Plcl2 – Inactive phospholipase C-like protein 2, Mus musculus

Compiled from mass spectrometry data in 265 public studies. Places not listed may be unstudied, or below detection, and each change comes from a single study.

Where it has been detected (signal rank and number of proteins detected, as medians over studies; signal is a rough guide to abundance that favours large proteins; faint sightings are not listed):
- fetal liver HSPCs  #56 of 3800 (1 study)
- C2C12 cells  #1000 of 7200 (1 study)
- thalamus  #1200 of 8800 (1 study)
- prefrontal cortex  #960 of 5600 (4 studies, 560 to 1300)
- T-cell blasts  #870 of 4100 (1 study)
- quadriceps muscle  #980 of 4200 (2 studies, 650 to 1300)
- cortex  #1000 of 4200 (3 studies, 950 to 1600)
- striatum  #1200 of 5100 (9 studies, middle half 1000 to 2000)
- medial prefrontal cortex  #900 of 2400 (1 study)
- nucleus accumbens  #1400 of 5400 (1 study)
- corpus callosum  #1400 of 5100 (2 studies, 1000 to 1700)
- mast cells  #1600 of 6600 (1 study)
- brain  #1500 of 5400 (39 studies, middle half 980 to 2100)
- cerebral cortex  #1500 of 4800 (14 studies, middle half 1300 to 1900)
- cultured hippocampal neurons  #1500 of 4400 (1 study)
- hippocampus  #1500 of 4800 (32 studies, middle half 1300 to 2000)
- midbrain  #1600 of 5100 (1 study)
- reticulocytes  #1000 of 2000 (1 study)
- lung neutrophils  #1600 of 4000 (2 studies)
- hypothalamus  #2000 of 6200 (6 studies, 1600 to 2900)
- cortical neurons (Mus musculus with West Nile virus)  #1800 of 4800 (1 study)
- B cells  #2100 of 6800 (2 studies, 1800 to 2500)
- small intestine  #2000 of 6000 (2 studies, 450 to 3600)
- induced regulatory T cells  #1600 of 3800 (1 study)
- lymph node T cells  #2200 of 7000 (1 study)
- bone marrow neutrophils  #1700 of 4000 (3 studies, 1200 to 1800)
- primary neurons  #2600 of 9200 (1 study)
- colon epithelial cells  #2500 of 7300 (2 studies, 2100 to 2800)
- cerebellum  #2300 of 6300 (6 studies, 1700 to 2800)
- ventral tegmental area  #1700 of 3200 (1 study)
- bone marrow  #2600 of 7600 (2 studies, 2500 to 2800)
- CD4+ T cells  #2600 of 7100 (6 studies, 2100 to 3400)
- olfactory bulb  #2300 of 5200 (2 studies, 2000 to 2500)
- pancreatic islets  #2900 of 8500 (2 studies, 1800 to 4000)
- cortical neurons  #2500 of 6000 (5 studies, 1200 to 2500)
- gastrocnemius muscle  #2200 of 4700 (2 studies, 1800 to 2600)
- spleen B cells  #2500 of 5900 (2 studies, 2300 to 2600)
- forebrain excitatory neurons  #2200 of 4700 (1 study)
- naive CD8+ T cells  #2200 of 4700 (2 studies, 2000 to 2500)
- mixed forebrain culture  #1900 of 3300 (1 study)
- dentate gyrus  #2300 of 4700 (1 study)
- retina  #2900 of 7500 (2 studies, 2100 to 3700)
- naive CD4+ T cells  #2300 of 4500 (1 study)
- peritoneal mast cells  #2300 of 4700 (1 study)
- Th2 cells  #2900 of 7200 (2 studies, 2400 to 3400)
- CD8+ T cells  #2800 of 6800 (10 studies, middle half 2100 to 3200)
- activated B cells  #3000 of 7800 (2 studies, 2600 to 3400)
- blood myeloid cells  #2600 of 6000 (1 study)
- cortico-hippocampal neurons  #2100 of 3800 (1 study)
- cytotoxic T cells  #2800 of 6600 (5 studies, 2400 to 4500)
- spinal cord macrophages  #3200 of 8400 (1 study)
- NSC-34 cells  #2900 of 6300 (1 study)
- testis  #3400 of 8900 (2 studies, 2200 to 4700)
- microglia  #3000 of 6700 (6 studies, 2100 to 5900)
- preosteoclasts  #2700 of 5600 (1 study)
- preCFU-E bone marrow progenitors  #2500 of 4400 (1 study)
- inhibitory forebrain neurons  #2300 of 3800 (1 study)
- spleen  #3200 of 7500 (9 studies, middle half 2700 to 3800)
- intestinal crypts  #2400 of 4100 (1 study)
- natural killer cells  #2600 of 4600 (2 studies, 2000 to 3100)
- hippocampal neurons  #3300 of 7300 (2 studies, 2900 to 3700)
- MutuDC cells  #3200 of 6400 (1 study)
- activated CD4+ T cells  #2800 of 4800 (1 study)
- immortalized bone marrow-derived macrophages  #3000 of 5400 (2 studies, 2400 to 3500)
- blood progenitor cells  #3700 of 8300 (1 study)
- forebrain  #2800 of 4700 (2 studies, 750 to 4800)
- AML cells  #3100 of 5600 (1 study)
- bone marrow inflammatory monocytes  #3400 of 6700 (1 study)
- femur  #3300 of 6200 (1 study)
- embryo head  #3500 of 7400 (1 study)
- lung tumor  #2800 of 4400 (1 study)
- T cells  #3500 of 6800 (2 studies, 3400 to 3600)
- preMegE bone marrow progenitors  #2800 of 4200 (1 study)
- bone marrow monocytes  #2800 of 4100 (1 study)
- diaphragm  #3400 of 6100 (1 study)
- pancreas  #3900 of 7400 (2 studies, 2900 to 4900)
- BMA3.1A7 cells  #3400 of 5500 (1 study)
- Th17 cells  #3500 of 6000 (1 study)
- cortical GFP-negative cells  #3100 of 4700 (1 study)
- distal colon  #3500 of 6000 (1 study)
- peritoneal macrophages  #3800 of 6800 (1 study)
- peritoneal exudate cells  #3200 of 4700 (1 study)
- kidney glomerulus  #4400 of 8800 (1 study)
- neocortex  #3400 of 5100 (1 study)
- RAW264.7 cells  #3800 of 6200 (1 study)
- bone marrow-derived macrophages  #3800 of 6300 (5 studies, 1700 to 4200)
- forearm bone  #3800 of 6400 (1 study)
- visceral adipose tissue  #4500 of 8700 (1 study)
- pelvis  #3800 of 6100 (1 study)
- liver  #4100 of 7200 (10 studies, middle half 3400 to 4500)
- thymus  #4300 of 7900 (2 studies, 3400 to 5300)
- γδT17 cells  #3800 of 6100 (1 study)
- spermatocytes  #4100 of 7000 (1 study)
- subcutaneous adipose tissue  #4600 of 8700 (1 study)
- cultured microglia  #4200 of 7000 (1 study)
- spermatogonia  #4300 of 7300 (1 study)
- proximal colon  #4000 of 5900 (1 study)
- J774A.1 cells  #4000 of 5900 (1 study)
- head  #3900 of 5800 (1 study)
- ileum  #4000 of 6100 (1 study)
- embryonic fibroblasts  #4300 of 6900 (1 study)
- BV-2 cells  #4400 of 7100 (2 studies, 3900 to 4900)
- colon  #4800 of 8200 (4 studies, 3300 to 6200)
- IMG microglial cells  #4700 of 7700 (2 studies, 4600 to 4800)
- jejunum  #4700 of 7600 (2 studies, 3800 to 5600)
- N9 microglia  #4400 of 6300 (1 study)
- large intestine  #4800 of 7300 (1 study)
- lung  #5100 of 8000 (2 studies, 4200 to 5900)
- MIN6 cells  #5200 of 8300 (1 study)
- brown adipose tissue  #5500 of 7900 (1 study)

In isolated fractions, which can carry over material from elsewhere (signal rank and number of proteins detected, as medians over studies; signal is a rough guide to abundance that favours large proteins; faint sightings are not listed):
- T-cell blasts, T-cell immunological synaptosomes  #200 of 3300 (1 study)
- cerebral cortex, synaptoneurosomes  #850 of 8600 (1 study)
- brain and spinal cord, myelin  #650 of 4400 (1 study)
- T-cell blasts, exosomes  #710 of 3100 (1 study)
- C2C12 cells, cytoplasm  #1200 of 6900 (1 study)
- brain, synaptoneurosomes  #1000 of 4300 (1 study)
- brain, membranes  #1000 of 4300 (2 studies, 810 to 1200)
- cerebral cortex, cytosol  #1500 of 8200 (1 study)
- cerebral cortex, synaptosomes  #1500 of 8100 (1 study)
- cortical neuron neurites, neurites  #1300 of 4500 (1 study)
- hippocampus, cytosol  #1700 of 7800 (1 study)
- hippocampus, synaptosomes  #1600 of 6600 (2 studies, 1100 to 2100)
- striatum, synaptosomes  #2300 of 7800 (1 study)

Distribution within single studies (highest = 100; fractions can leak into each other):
- brain 100, liver 27, kidney 24
- microglia 100, cultured microglia 51, BV-2 cells 36
- brain 100, liver 23, kidney 21
- brain 100, bone marrow 54, spleen 49, skeletal muscle 35, down to subcutaneous white adipose tissue 18
- dorsal spinal cord 100, dorsal root ganglion 10
- fractions of neural stem cells: cytosol 100, whole 79, nucleus 41

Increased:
- day 4 neutrophils vs day 0 progenitors, control cells, in neutrophils differentiated from mouse Hoxb8 cells for 4 days vs mouse Hoxb8 cell-derived progenitors, before differentiation: 2.1× (n=3)
- hepatocyte Tsc1 knockout with RagA GTP vs wild type, in livers of adult female mice after 24 h fasting: 1.3× (n=4)
- LPS (100 ng/ml, 24 h) vs untrained, in macrophages differentiated in culture from mouse Hoxb8 progenitors with M-CSF: 1.5× (n=4)
- poly(I:C) (10 µg/ml, 24 h) vs untrained, in macrophages differentiated in culture from mouse Hoxb8 progenitors with M-CSF: 1.6× (n=4)
- low arginine vs normal arginine medium, both with GCN2iB, in mouse MBEC4 brain microvascular endothelial cells: 1.7× (n=3)
- E15.5 vs E14, in neocortex lysate of CD-1 mice: 1.6× (n=3)
- postnatal day 10 vs day 5, in oocytes isolated from mouse ovaries: 1.8× (n=6)
- postnatal day 21 vs day 15, in oocytes isolated from mouse ovaries: 1.6× (n=6)

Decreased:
- LPS + IL-4 stimulation vs naive, in primary B cells from mouse lymph nodes, activated in culture: 1.7× (n=3)
- activated vs naive, in primary B cells from mouse lymph nodes: 2× (n=3)
- LPS and IL-4 (24 h) vs naive, in CD19+ B cells sorted from lymph nodes of adult C57BL/6 mice: 2.2× (n=3)
- anti-CD40 + IL-4 (40 h) vs naive, in B cells purified from lymph nodes of adult C57BL/6 mice: 2.3× (n=3)
- anti-IgM (40 h) vs naive, in B cells purified from lymph nodes of adult C57BL/6 mice: 2× (n=3)
- anti-IgM + anti-CD40 (40 h) vs naive, in B cells purified from lymph nodes of adult C57BL/6 mice: 2.5× (n=3)
- anti-IgM + anti-CD40 + IL-4 (40 h) vs naive, in B cells purified from lymph nodes of adult C57BL/6 mice: 2.7× (n=3)
- anti-IgM + IL-4 (40 h) vs naive, in B cells purified from lymph nodes of adult C57BL/6 mice: 2.4× (n=3)
- leukemia with heterozygous mutant IL7R vs control pro/pre-B cells, in sorted CD45-intermediate B220-intermediate IgM-negative pro- and pre-B cell precursors from bone marrow of mice: 1.9× (n=3)
- leukemia with homozygous mutant IL7R vs control pro/pre-B cells, in sorted CD45-intermediate B220-intermediate IgM-negative pro- and pre-B cell precursors from bone marrow of mice: 2.1× (n=3)
- CD3/CD28 activation for 24 h vs non-stimulated, empty vector, in primary CD4+ T cells from mice transduced with an empty vector: 1.5× (n=4)
- CD3/CD28 activation for 48 h vs non-stimulated, empty vector, in primary CD4+ T cells from mice transduced with an empty vector: 2× (n=4)
- Tmed10 knockout vs non-targeting control sgRNA, in anti-CD3-activated CD8 T cells from spleens of OT-I/Cas9 mice, expanded in culture: 2× (n=6)
- Ant2 knockout vs wild type, in CD8 T cells from spleen of mice: quantified only in Wild type (n=5)
- wild-type C. rodentium-attached cells (6 dpi) vs uninfected, in EpCAM+ colonic epithelial cells sorted from distal colon of C57BL/6 mice: 1.4× (n=3)
- CRM12 C. rodentium-attached cells (6 dpi) vs uninfected, in EpCAM+ colonic epithelial cells sorted from distal colon of C57BL/6 mice: 1.4× (n=3)
- IL-4 and IL-33 vs untreated, in cultured primary mouse mast cells: 1.6× (n=4)
- IgE, IL-4 and IL-33 vs untreated, in cultured primary mouse mast cells: 1.7× (n=4)
- GCN2iB vs DMSO, in normal arginine medium, in mouse MBEC4 brain microvascular endothelial cells: 1.9× (n=3)
- APP NL-G-F knock-in vs wild type, 12 months old, in CD11b-positive microglia isolated from cerebrum of mice: 1.6× (n=3)
- 24 h 2D culture of primary hepatocytes vs whole liver, in primary hepatocytes isolated from liver of adult male C57BL/6NTac mice and 2D-cultured vs liver of adult male C57BL/6NTac mice: quantified only in Liver (n=8)
- Mfn2 knockout vs control, at 8 weeks, in YFP-high sorted Purkinje neurons of mice: 2.4× (n=3)
- zygotene vs leptotene spermatocytes, in sorted male germ cells from mouse testis: 1.5× (n=3)
- early pachytene vs zygotene spermatocytes, in sorted male germ cells from mouse testis: 1.9× (n=3)
- cold (5 °C) vs thermoneutral (30 °C), 3 weeks, in subcutaneous white adipose tissue of male C57BL/6J mice: 2× (n=5)

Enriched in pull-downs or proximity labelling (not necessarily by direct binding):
- microcystin-LR beads vs empty beads, double knockout cells, in microcystin-LR bead pull-downs from mouse embryonic fibroblasts: 4.6× (n=3)
- anti-α5 IP vs anti-Gria2/3 control IP, in immunoprecipitates from mouse hippocampus extract: 25× (n=4)
- anti-α5 IP vs anti-Gria2/3 control IP, in immunoprecipitates from mouse olfactory bulb extract: 26× (n=4)

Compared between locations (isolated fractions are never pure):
- cerebellum vs frontal cortex, in Mus musculus: 1.7× lower (n=8)
- dorsal spinal cord vs dorsal root ganglia, in Mus musculus: 11× higher (n=6)
- kidney vs brain, in Mus musculus: 4.2× lower (n=2)
- kidney vs brain, in Mus musculus: 4.8× lower (n=2)
- liver vs brain, in Mus musculus: 3.6× lower (n=2)
- liver vs brain, in Mus musculus: 4.4× lower (n=2)
- nucleus vs cytosol, in mouse neural stem cells: 2.4× lower (n=4)
- pDC vs cDC2, in Mus musculus: 2× lower (n=4)
- TIS vs parental cell lysate, in Mus musculus T-cell blasts: 11× higher (n=3)
- exosomes vs parental cell lysate, in Mus musculus T-cell blasts: 2.4× higher (n=3)
- TIS vs parental cell lysate, in Mus musculus T-cell blasts: 5.3× higher (n=3)
- exosomes vs parental cell lysate, in Mus musculus T-cell blasts: 3.1× higher (n=3)

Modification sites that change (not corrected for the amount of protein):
- S107 phosphorylation (Q8K394): full-length Fgfr2 overexpression vs GFP, in mouse NMuMG mammary epithelial cells stably expressing the indicated construct: 1.9× lower (n=4)
- S107 phosphorylation (Q8K394): Fgfr2 lacking exon 18 overexpression vs GFP, in mouse NMuMG mammary epithelial cells stably expressing the indicated construct: 2.2× lower (n=4)
- S1114 phosphorylation (Q8K394): JAK2 V617F vs wild-type JAK2, both untreated, in mouse Ba/F3 pro-B cells expressing JAK2: 1.8× lower (n=4)
- S1114 phosphorylation (Q8K394): ruxolitinib and EPO vs EPO alone, wild-type JAK2, in mouse Ba/F3 pro-B cells expressing JAK2: 1.5× lower (n=4)
- S1114 phosphorylation (Q8K394): long-acting glucagon analogue vs vehicle, chow diet, in liver of mice: 2.2× higher (n=4)
- S1114 phosphorylation (Q8K394): compound 258 (2 h) vs vehicle (2 h), in muscle bundles of mice: 2.9× higher (n=5)
- S1114 phosphorylation (Q8K394): compound 258 (30 min) vs vehicle (30 min), in muscle bundles of mice: 5.2× higher (n=5)
- S124 phosphorylation (Q8K394): EPO vs untreated, wild-type JAK2, in mouse Ba/F3 pro-B cells expressing JAK2: quantified only in WT EPO (n=4)
- S124 phosphorylation (Q8K394): ruxolitinib and EPO vs EPO alone, wild-type JAK2, in mouse Ba/F3 pro-B cells expressing JAK2: quantified only in WT EPO (n=4)
- S124 phosphorylation (Q8K394): norepinephrine (30 min) vs untreated, in isolated pancreatic islets of mice: 1.5× lower (n=3)
- S126 phosphorylation (Q8K394): high KCl (56 mM, 5 min) vs low KCl (5.6 mM, 5 min), in cultured hippocampal neurons from mouse embryos (DIV21): 2× higher (n=4)
- S16 phosphorylation (Q8K394): TrkC D240A;D242A knock-in vs wild type, in cortex of 4-6 week-old mice: 1.5× higher (n=4)
- S16 phosphorylation (Q8K394): high KCl (56 mM, 5 min) vs low KCl (5.6 mM, 5 min), in cultured hippocampal neurons from mouse embryos (DIV21): 2.4× lower (n=4)
- S18 phosphorylation (Q8K394): JAK2 V617F vs wild-type JAK2, both untreated, in mouse Ba/F3 pro-B cells expressing JAK2: 2.5× lower (n=4)
- S18 phosphorylation (Q8K394): EPO vs untreated, wild-type JAK2, in mouse Ba/F3 pro-B cells expressing JAK2: 2× lower (n=4)
- S18 phosphorylation (Q8K394): ruxolitinib and EPO vs EPO alone, wild-type JAK2, in mouse Ba/F3 pro-B cells expressing JAK2: 1.8× higher (n=4)
- S18 phosphorylation (Q8K394): high KCl (56 mM, 5 min) vs low KCl (5.6 mM, 5 min), in cultured hippocampal neurons from mouse embryos (DIV21): 3× lower (n=4)
- S72 phosphorylation (Q8K394): Fgfr2 lacking exon 18 overexpression vs GFP, in mouse NMuMG mammary epithelial cells stably expressing the indicated construct: quantified only in GFP control (n=4)
- S87 phosphorylation (Q8K394): ruxolitinib and EPO vs EPO alone, wild-type JAK2, in mouse Ba/F3 pro-B cells expressing JAK2: 3.5× higher (n=4)
- S87 phosphorylation (Q8K394): Fgfr2 lacking exon 18 overexpression vs GFP, in mouse NMuMG mammary epithelial cells stably expressing the indicated construct: quantified only in GFP control (n=4)
- T122 phosphorylation (Q8K394): EPO vs untreated, wild-type JAK2, in mouse Ba/F3 pro-B cells expressing JAK2: quantified only in WT EPO (n=4)
- T122 phosphorylation (Q8K394): ruxolitinib and EPO vs EPO alone, wild-type JAK2, in mouse Ba/F3 pro-B cells expressing JAK2: quantified only in WT EPO (n=4)
- T585 phosphorylation (Q8K394): ruxolitinib and EPO vs EPO alone, wild-type JAK2, in mouse Ba/F3 pro-B cells expressing JAK2: 1.8× lower (n=4)
- T585 phosphorylation (Q8K394): full-length Fgfr2 overexpression vs GFP, in mouse NMuMG mammary epithelial cells stably expressing the indicated construct: 1.7× lower (n=4)
- T585 phosphorylation (Q8K394): Fgfr2 lacking exon 18 overexpression vs GFP, in mouse NMuMG mammary epithelial cells stably expressing the indicated construct: 2.4× lower (n=4)
- T71 phosphorylation (Q8K394): high KCl (56 mM, 5 min) vs low KCl (5.6 mM, 5 min), in cultured hippocampal neurons from mouse embryos (DIV21): 2× lower (n=4)
- Y906 phosphotyrosine (Q8K394): Fgfr2 lacking exon 18 vs full-length Fgfr2, in mouse NMuMG mammary epithelial cells stably expressing the indicated construct: 8.5× lower (n=3)